**Mouse sciatic nerve axoplasm proteins captured by the B2 SINE RNA 5' fragment versus biotin-only beads (1 to 308 of 616)**

B2 SINEs are short repeat elements in the mouse genome whose RNA copies are made by RNA polymerase III and are induced in sensory neurons after sciatic nerve injury. To find proteins that bind these RNAs, a biotinylated RNA covering the 5' part of the B2 consensus (nucleotides 1-75) was incubated with axoplasm from mouse sciatic nerve and captured on streptavidin beads. Proteins were compared with those captured by beads carrying biotin alone.

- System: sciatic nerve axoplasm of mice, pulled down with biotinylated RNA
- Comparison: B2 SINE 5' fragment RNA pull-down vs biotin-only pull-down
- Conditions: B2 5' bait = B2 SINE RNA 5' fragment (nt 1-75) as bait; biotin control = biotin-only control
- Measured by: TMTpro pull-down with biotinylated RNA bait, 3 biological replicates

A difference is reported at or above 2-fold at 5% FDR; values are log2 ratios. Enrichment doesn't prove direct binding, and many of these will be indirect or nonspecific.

Of 1389 proteins tested, 616 were enriched.

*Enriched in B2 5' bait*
- Ybx1 (Y-box-binding protein 1): +3.1
- Hnrnpab (Heterogeneous nuclear ribonucleoprotein A/B): +3.0
- Pura (Transcriptional activator protein Pur-alpha): +3.0
- Igf2bp2 (Insulin-like growth factor 2 mRNA-binding protein 2): +2.9
- Ybx3 (Y-box-binding protein 3): +2.9
- Hnrnpa1 (Heterogeneous nuclear ribonucleoprotein A1): +2.9
- RtcA (RNA 3'-terminal phosphate cyclase): +2.8
- Kctd8 (BTB/POZ domain-containing protein KCTD8): +2.8
- Rps9 (Small ribosomal subunit protein uS4): +2.6
- Ncl (Nucleolin): +2.5
- H2az1 (Histone H2A.Z): +2.5
- Purb (Transcriptional regulator protein Pur-beta): +2.5
- Eprs1 (Bifunctional glutamate/proline--tRNA ligase): +2.5
- Ago1 (Protein argonaute-1): +2.4
- Prps1 (Ribose-phosphate pyrophosphokinase 1): +2.4
- Calr (Calreticulin): +2.4
- Mlec (Malectin): +2.4
- Hnrnpa3 (Heterogeneous nuclear ribonucleoprotein A3): +2.4
- Ago2 (Protein argonaute-2): +2.4
- Rpl4 (Large ribosomal subunit protein uL4): +2.4
- Nme1 (Nucleoside diphosphate kinase A): +2.4
- Ppib (Peptidyl-prolyl cis-trans isomerase B): +2.4
- Cavin1 (Caveolae-associated protein 1): +2.4
- Hnrnpd (Heterogeneous nuclear ribonucleoprotein D0): +2.4
- Cyb5b (Cytochrome b5 type B): +2.3
- Pgrmc1 (Membrane-associated progesterone receptor component 1): +2.3
- Kars1 (Lysine--tRNA ligase): +2.3
- Tgm2 (Protein-glutamine gamma-glutamyltransferase 2): +2.3
- Eef1g (Elongation factor 1-gamma): +2.3
- Fgg (Fibrinogen gamma chain): +2.3
- Aldh3a2 (Aldehyde dehydrogenase family 3 member A2): +2.2
- Fgb (Fibrinogen beta chain): +2.2
- Dars1 (Aspartate--tRNA ligase, cytoplasmic): +2.2
- Aimp1 (Aminoacyl tRNA synthase complex-interacting multifunctional protein 1): +2.2
- Ssb (Lupus La protein homolog): +2.2
- Cbr2 (Carbonyl reductase [NADPH] 2): +2.2
- Arl6ip5 (PRA1 family protein 3): +2.2
- Hnrnpa2b1 (Heterogeneous nuclear ribonucleoproteins A2/B1): +2.2
- Aspn (Asporin): +2.1
- Col1a2 (Collagen alpha-2(I) chain): +2.1
- Trmt6 (tRNA (adenine(58)-N(1))-methyltransferase non-catalytic subunit TRM6): +2.1
- Dtd1 (D-aminoacyl-tRNA deacylase 1): +2.1
- Rpl6 (Large ribosomal subunit protein eL6): +2.1
- Pip4k2a (Phosphatidylinositol 5-phosphate 4-kinase type-2 alpha): +2.1
- H1-2 (Histone H1.2): +2.1
- Rpl31 (Large ribosomal subunit protein eL31): +2.1
- Eef1e1 (Eukaryotic translation elongation factor 1 epsilon-1): +2.1
- Map4 (Microtubule-associated protein 4): +2.1
- Aldoa (Fructose-bisphosphate aldolase A): +2.1
- Stt3b (Dolichyl-diphosphooligosaccharide--protein glycosyltransferase subunit STT3B): +2.1
- Qars1 (Glutamine--tRNA ligase): +2.1
- Rps3a (Small ribosomal subunit protein eS1): +2.1
- Pdia3 (Protein disulfide-isomerase A3): +2.1
- Alb (Albumin): +2.0
- Cav1 (Caveolin-1): +2.0
- Sacm1l (Phosphatidylinositol-3-phosphatase SAC1): +2.0
- Pcyox1 (Prenylcysteine oxidase 1): +2.0
- Uqcrc1 (Cytochrome b-c1 complex subunit 1, mitochondrial): +2.0
- Zc2hc1a (Zinc finger C2HC domain-containing protein 1A): +2.0
- Canx (Calnexin): +2.0
- Raly (RNA-binding protein Raly): +2.0
- Hnrnpul2 (Heterogeneous nuclear ribonucleoprotein U-like protein 2): +2.0
- Hnrnpf (Heterogeneous nuclear ribonucleoprotein F): +2.0
- Slc25a4 (ADP/ATP translocase 1): +2.0
- Rpn1 (Dolichyl-diphosphooligosaccharide--protein glycosyltransferase subunit 1): +2.0
- Rars1 (Arginine--tRNA ligase, cytoplasmic): +2.0
- Thumpd1 (THUMP domain-containing protein 1): +2.0
- Atp5f1d (ATP synthase F(1) complex subunit delta, mitochondrial): +2.0
- Prkcsh (Glucosidase 2 subunit beta): +2.0
- Hnrnph1 (Heterogeneous nuclear ribonucleoprotein H): +2.0
- Prps2 (Ribose-phosphate pyrophosphokinase 2): +2.0
- Rpl10a (Large ribosomal subunit protein uL1): +2.0
- Tmed10 (Transmembrane emp24 domain-containing protein 10): +2.0
- Ddx1 (ATP-dependent RNA helicase DDX1): +2.0
- Rplp0 (Large ribosomal subunit protein uL10): +1.9
- Uqcrq (Cytochrome b-c1 complex subunit 8): +1.9
- Rdx (Radixin): +1.9
- Snrpa (U1 small nuclear ribonucleoprotein A): +1.9
- Cavin2 (Caveolae-associated protein 2): +1.9
- Gpi (Glucose-6-phosphate isomerase): +1.9
- Aimp2 (Aminoacyl tRNA synthase complex-interacting multifunctional protein 2): +1.9
- Col6a1 (Collagen alpha-1(VI) chain): +1.9
- Cyb5r3 (NADH-cytochrome b5 reductase 3): +1.9
- Ndufa4 (Cytochrome c oxidase subunit NDUFA4): +1.9
- Cox4i1 (Cytochrome c oxidase subunit 4 isoform 1, mitochondrial): +1.9
- Rpn2 (Dolichyl-diphosphooligosaccharide--protein glycosyltransferase subunit 2): +1.9
- Rpl13a (Large ribosomal subunit protein uL13): +1.9
- Tecr (Very-long-chain enoyl-CoA reductase): +1.9
- Mars1 (Methionine--tRNA ligase, cytoplasmic): +1.9
- Col14a1 (Collagen alpha-1(XIV) chain): +1.9
- Hspa5 (Endoplasmic reticulum chaperone BiP): +1.9
- H3-5 (Histone H3.3C): +1.9
- Uqcrc2 (Cytochrome b-c1 complex subunit 2, mitochondrial): +1.9
- Vapb (Vesicle-associated membrane protein-associated protein B): +1.9
- Tkt (Transketolase): +1.9
- Kif21a (Kinesin-like protein KIF21A): +1.9
- Cyb5a (Cytochrome b5): +1.9
- Tmem43 (Transmembrane protein 43): +1.9
- Ckm (Creatine kinase M-type): +1.9
- Nsun2 (RNA cytosine C(5)-methyltransferase NSUN2): +1.9
- Ugt8 (2-hydroxyacylsphingosine 1-beta-galactosyltransferase): +1.9
- Map1b (Microtubule-associated protein 1B): +1.9
- Rap1a (Ras-related protein Rap-1A): +1.9
- Fga (Fibrinogen alpha chain): +1.9
- Frzb (Secreted frizzled-related protein 3): +1.9
- Cox6c (Cytochrome c oxidase subunit 6C): +1.9
- RTRAF (RNA transcription, translation and transport factor protein): +1.8
- Ivns1abp (Influenza virus NS1A-binding protein homolog): +1.8
- Slc27a4 (Long-chain fatty acid transport protein 4): +1.8
- Ighm (Immunoglobulin heavy constant mu): +1.8
- Rpl26 (Large ribosomal subunit protein uL24): +1.8
- Yars1 (Tyrosine--tRNA ligase, cytoplasmic): +1.8
- Hars1 (Histidine--tRNA ligase, cytoplasmic): +1.8
- Calu (Calumenin): +1.8
- Rps2 (Small ribosomal subunit protein uS5): +1.8
- Sec11a (Signal peptidase complex catalytic subunit SEC11A): +1.8
- Dis3l2 (DIS3-like exonuclease 2): +1.8
- Fmo1 (Flavin-containing monooxygenase 1): +1.8
- Smoc2 (SPARC-related modular calcium-binding protein 2): +1.8
- Hnrnpl (Heterogeneous nuclear ribonucleoprotein L): +1.8
- Magt1 (Dolichyl-diphosphooligosaccharide--protein glycosyltransferase subunit MAGT1): +1.8
- Vdac3 (Non-selective voltage-gated ion channel VDAC3): +1.8
- Rpl7a (Large ribosomal subunit protein eL8): +1.8
- Rps11 (Small ribosomal subunit protein uS17): +1.8
- Farsb (Phenylalanine--tRNA ligase beta subunit): +1.8
- Cat (Catalase): +1.8
- Ecm1 (Extracellular matrix protein 1): +1.8
- Prelp (Prolargin): +1.8
- Pip5k1c (Phosphatidylinositol 4-phosphate 5-kinase type-1 gamma): +1.7
- Ddost (Dolichyl-diphosphooligosaccharide--protein glycosyltransferase 48 kDa subunit): +1.7
- Hnrnpdl (Heterogeneous nuclear ribonucleoprotein D-like): +1.7
- Hprt1 (Hypoxanthine-guanine phosphoribosyltransferase): +1.7
- Hnrnpu (Heterogeneous nuclear ribonucleoprotein U): +1.7
- Nucb1 (Nucleobindin-1): +1.7
- C1qb (Complement C1q subcomponent subunit B): +1.7
- Camk2g (Calcium/calmodulin-dependent protein kinase type II subunit gamma): +1.7
- Serpinh1 (Serpin H1): +1.7
- Rcn3 (Reticulocalbin-3): +1.7
- Cyfip1 (Cytoplasmic FMR1-interacting protein 1): +1.7
- Rps7 (Small ribosomal subunit protein eS7): +1.7
- Pgd (6-phosphogluconate dehydrogenase, decarboxylating): +1.7
- Msn (Moesin): +1.7
- Bsg (Basigin): +1.7
- Pld4 (5'-3' exonuclease PLD4): +1.7
- Tars1 (Threonine--tRNA ligase 1, cytoplasmic): +1.7
- Ca3 (Carbonic anhydrase 3): +1.7
- Acadvl (Very long-chain specific acyl-CoA dehydrogenase, mitochondrial): +1.7
- Eif2s1 (Eukaryotic translation initiation factor 2 subunit 1): +1.7
- Pex5 (Peroxisomal targeting signal 1 receptor): +1.7
- Aldh2 (Aldehyde dehydrogenase, mitochondrial): +1.7
- Parp12 (Protein mono-ADP-ribosyltransferase PARP12): +1.7
- Rtcb (RNA-splicing ligase RtcB homolog): +1.7
- Ddah1 (N(G),N(G)-dimethylarginine dimethylaminohydrolase 1): +1.7
- Rpl13 (Large ribosomal subunit protein eL13): +1.7
- Plcb3 (1-phosphatidylinositol 4,5-bisphosphate phosphodiesterase beta-3): +1.7
- Syncrip (Heterogeneous nuclear ribonucleoprotein Q): +1.7
- Esyt1 (Extended synaptotagmin-1): +1.7
- Dpysl5 (Dihydropyrimidinase-related protein 5): +1.7
- Rps16 (Small ribosomal subunit protein uS9): +1.7
- Map1a (Microtubule-associated protein 1A): +1.7
- Rps18 (Small ribosomal subunit protein uS13): +1.7
- Slc25a1 (Tricarboxylate transport protein, mitochondrial): +1.7
- Vdac1 (Non-selective voltage-gated ion channel VDAC1): +1.7
- Rps15a (Small ribosomal subunit protein uS8): +1.7
- Lnpk (Endoplasmic reticulum junction formation protein lunapark): +1.7
- Nedd4l (E3 ubiquitin-protein ligase NEDD4-like): +1.7
- Atic (Bifunctional purine biosynthesis protein ATIC): +1.7
- Map7d1 (MAP7 domain-containing protein 1): +1.7
- Apmap (Adipocyte plasma membrane-associated protein): +1.7
- Pdha1 (Pyruvate dehydrogenase E1 component subunit alpha, somatic form, mitochondrial): +1.7
- Col6a2 (Collagen alpha-2(VI) chain): +1.7
- Pa2g4 (Proliferation-associated protein 2G4): +1.7
- Eef1b (Elongation factor 1-beta): +1.7
- Csde1 (Cold shock domain-containing protein E1): +1.7
- Atp4a (Potassium-transporting ATPase alpha chain 1): +1.7
- Plp1 (Myelin proteolipid protein): +1.7
- Mtco2 (Cytochrome c oxidase subunit 2): +1.7
- Rpl15 (Large ribosomal subunit protein eL15): +1.7
- Rpl3 (Large ribosomal subunit protein uL3): +1.6
- Hsd17b11 (Estradiol 17-beta-dehydrogenase 11): +1.6
- Nomo1 (BOS complex subunit NOMO1): +1.6
- Prpsap2 (Phosphoribosyl pyrophosphate synthase-associated protein 2): +1.6
- Mark3 (MAP/microtubule affinity-regulating kinase 3): +1.6
- Cadm4 (Cell adhesion molecule 4): +1.6
- Lsm14a (Protein LSM14 homolog A): +1.6
- Myoc (Myocilin): +1.6
- Nars1 (Asparagine--tRNA ligase, cytoplasmic): +1.6
- Tmx3 (Protein disulfide-isomerase TMX3): +1.6
- Wdr1 (WD repeat-containing protein 1): +1.6
- Nsdhl (Sterol-4-alpha-carboxylate 3-dehydrogenase, decarboxylating): +1.6
- Ganab (Neutral alpha-glucosidase AB): +1.6
- Nceh1 (Neutral cholesterol ester hydrolase 1): +1.6
- Plcd1 (1-phosphatidylinositol 4,5-bisphosphate phosphodiesterase delta-1): +1.6
- Atp2a2 (Sarcoplasmic/endoplasmic reticulum calcium ATPase 2): +1.6
- Nnt (NAD(P) transhydrogenase, mitochondrial): +1.6
- Auh (Methylglutaconyl-CoA hydratase, mitochondrial): +1.6
- Atp1b1 (Sodium/potassium-transporting ATPase subunit beta-1): +1.6
- Cryab (Alpha-crystallin B chain): +1.6
- Csnk2a1 (Casein kinase II subunit alpha): +1.6
- Dus3l (tRNA-dihydrouridine(47) synthase [NAD(P)(+)]-like): +1.6
- Atp5pb (ATP synthase peripheral stalk subunit b, mitochondrial): +1.6
- Lars1 (Leucine--tRNA ligase, cytoplasmic): +1.6
- Vdac2 (Non-selective voltage-gated ion channel VDAC2): +1.6
- Slc25a3 (Solute carrier family 25 member 3): +1.6
- Tmx1 (Thioredoxin-related transmembrane protein 1): +1.6
- Me1 (NADP-dependent malic enzyme): +1.6
- Rack1 (Small ribosomal subunit protein RACK1): +1.6
- Por (NADPH--cytochrome P450 reductase): +1.6
- Got2 (Aspartate aminotransferase, mitochondrial): +1.6
- P4hb (Protein disulfide-isomerase): +1.6
- Slc25a20 (Mitochondrial carnitine/acylcarnitine carrier protein): +1.6
- Sccpdh (Saccharopine dehydrogenase-like oxidoreductase): +1.6
- Nudt16 (U8 snoRNA-decapping enzyme): +1.6
- Dhrs7 (Dehydrogenase/reductase SDR family member 7): +1.6
- Sdhb (Succinate dehydrogenase [ubiquinone] iron-sulfur subunit, mitochondrial): +1.6
- Rtn3 (Reticulon-3): +1.6
- Emc2 (ER membrane protein complex subunit 2): +1.6
- Idh2 (Isocitrate dehydrogenase [NADP], mitochondrial): +1.6
- Larp1 (La-related protein 1): +1.6
- Rps13 (Small ribosomal subunit protein uS15): +1.6
- Praf2 (PRA1 family protein 2): +1.6
- Tars3 (Threonine--tRNA ligase 2, cytoplasmic): +1.6
- Pcyox1l (Prenylcysteine oxidase 1-like): +1.6
- Pkm (Pyruvate kinase PKM): +1.6
- Eml1 (Echinoderm microtubule-associated protein-like 1): +1.6
- Rpl5 (Large ribosomal subunit protein uL18): +1.6
- Col3a1 (Collagen alpha-1(III) chain): +1.6
- Rpl7 (Large ribosomal subunit protein uL30): +1.6
- Ndufs1 (NADH-ubiquinone oxidoreductase 75 kDa subunit, mitochondrial): +1.6
- Ces1d (Carboxylesterase 1D): +1.6
- Maob (Amine oxidase [flavin-containing] B): +1.6
- Ilf3 (Interleukin enhancer-binding factor 3): +1.6
- Dhrs1 (Dehydrogenase/reductase SDR family member 1): +1.6
- F13a1 (Coagulation factor XIII A chain): +1.5
- Aoc3 (Amine oxidase [copper-containing] 3): +1.5
- Rpl23a (Large ribosomal subunit protein uL23): +1.5
- Fmo2 (Dimethylaniline monooxygenase [N-oxide-forming] 2): +1.5
- Ddx17 (Probable ATP-dependent RNA helicase DDX17): +1.5
- Ifitm2 (Interferon-induced transmembrane protein 2): +1.5
- Tmed4 (Transmembrane emp24 domain-containing protein 4): +1.5
- Cp (Ceruloplasmin): +1.5
- Iars1 (Isoleucine--tRNA ligase, cytoplasmic): +1.5
- Thy1 (Thy-1 membrane glycoprotein): +1.5
- Hnrnpul1 (Heterogeneous nuclear ribonucleoprotein U-like protein 1): +1.5
- Dhx15 (ATP-dependent RNA helicase DHX15): +1.5
- Rcn1 (Reticulocalbin-1): +1.5
- Rigi (Antiviral innate immune response receptor RIG-I): +1.5
- Farsa (Phenylalanine--tRNA ligase alpha subunit): +1.5
- Myo1c (Unconventional myosin-Ic): +1.5
- Hexb (Beta-hexosaminidase subunit beta): +1.5
- H2bc7 (Histone H2B type 1-F/J/L): +1.5
- Eef1a2 (Elongation factor 1-alpha 2): +1.5
- Rps4x (Small ribosomal subunit protein eS4): +1.5
- Gpcpd1 (Glycerophosphocholine phosphodiesterase GPCPD1): +1.5
- Anxa6 (Annexin A6): +1.5
- Atp6v1d (V-type proton ATPase subunit D): +1.5
- Atl3 (Atlastin-3): +1.5
- Hnrnpk (Heterogeneous nuclear ribonucleoprotein K): +1.5
- Fut8 (Alpha-(1,6)-fucosyltransferase): +1.5
- Podn (Podocan): +1.5
- Dock1 (Dedicator of cytokinesis protein 1): +1.5
- Erp44 (Endoplasmic reticulum resident protein 44): +1.5
- Ilf2 (Interleukin enhancer-binding factor 2): +1.5
- Uqcrh (Cytochrome b-c1 complex subunit 6, mitochondrial): +1.5
- Hsp90b1 (Endoplasmin): +1.5
- Erlin2 (Erlin-2): +1.5
- Mpz (Myelin protein P0): +1.5
- Hsd17b10 (3-hydroxyacyl-CoA dehydrogenase type-2): +1.5
- Rps19 (Small ribosomal subunit protein eS19): +1.5
- Aco2 (Aconitate hydratase, mitochondrial): +1.5
- Dcn (Decorin): +1.5
- Phb1 (Prohibitin 1): +1.5
- Anxa4 (Annexin A4): +1.5
- Akr1a1 (Aldo-keto reductase family 1 member A1): +1.5
- Gnas (Guanine nucleotide-binding protein G(s) subunit alpha isoforms short): +1.5
- Rtn1 (Reticulon-1): +1.5
- Mtarc2 (Mitochondrial amidoxime reducing component 2): +1.5
- Rpl8 (Large ribosomal subunit protein uL2): +1.5
- Hdlbp (Vigilin): +1.5
- Maoa (Amine oxidase [flavin-containing] A): +1.5
- Atp2a1 (Sarcoplasmic/endoplasmic reticulum calcium ATPase 1): +1.5
- Eif2s3x (Eukaryotic translation initiation factor 2 subunit 3, X-linked): +1.5
- Pabpc1 (Polyadenylate-binding protein 1): +1.5
- Sparc (SPARC): +1.5
- Dnpep (Aspartyl aminopeptidase): +1.5
- Atp1b3 (Sodium/potassium-transporting ATPase subunit beta-3): +1.5
- Atp5pd (ATP synthase peripheral stalk subunit d, mitochondrial): +1.5
- Vapa (Vesicle-associated membrane protein-associated protein A): +1.5
- Hrg (Histidine-rich glycoprotein): +1.5
- Rhog (Rho-related GTP-binding protein RhoG): +1.5
- Nmt1 (Glycylpeptide N-tetradecanoyltransferase 1): +1.4
- Csnk2b (Casein kinase II subunit beta): +1.4
- Abhd12 (Lysophosphatidylserine lipase ABHD12): +1.4
- Immt (MICOS complex subunit Mic60): +1.4
- Tmed9 (Transmembrane emp24 domain-containing protein 9): +1.4
- Gnai1 (Guanine nucleotide-binding protein G(i) subunit alpha-1): +1.4
- Cadm3 (Cell adhesion molecule 3): +1.4
- Pgrmc2 (Membrane-associated progesterone receptor component 2): +1.4
- Alg2 (Alpha-1,3/1,6-mannosyltransferase ALG2): +1.4
- Bcam (Basal cell adhesion molecule): +1.4
- Hnrnpa0 (Heterogeneous nuclear ribonucleoprotein A0): +1.4
- Lrpprc (Leucine-rich PPR motif-containing protein, mitochondrial): +1.4
- Pzp (Pregnancy zone protein): +1.4
- Mark1 (Serine/threonine-protein kinase MARK1): +1.4
- Hk1 (Hexokinase-1): +1.4
- Prpsap1 (Phosphoribosyl pyrophosphate synthase-associated protein 1): +1.4
- Acsl1 (Long-chain-fatty-acid--CoA ligase 1): +1.4
- Ptbp3 (Polypyrimidine tract-binding protein 3): +1.4

The most enriched proteins are classic RNA-binding proteins: Y-box proteins 1 and 3, several hnRNPs, Pur-alpha and Pur-beta, IGF2BP2, nucleolin and Argonaute-1 and -2, together with tRNA synthetases such as EPRS1 and KARS1. Most proteins are modestly enriched over the biotin-only beads, so smaller enrichments may reflect general stickiness to RNA rather than specific binding. Sciatic nerve axoplasm preparations also carry Schwann cell and extracellular matrix material, which likely explains proteins such as caveolae-associated protein 1.